Danio rerio igf2bp2a Insulin-like growth factor 2 mRNA-binding protein 2a

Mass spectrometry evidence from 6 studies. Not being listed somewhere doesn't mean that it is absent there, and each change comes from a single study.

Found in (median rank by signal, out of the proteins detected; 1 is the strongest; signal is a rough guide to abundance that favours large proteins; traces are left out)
- PAC2 cells; #1100 of 6400 (1 study)
- liver; #1200 of 5200 (1 study)
- endothelial cells; #1200 of 2000 (1 study)
- larval trunk; #2400 of 5700 (1 study)
- sperm; #2700 of 4700 (1 study)
- atrium; #3600 of 5300 (1 study)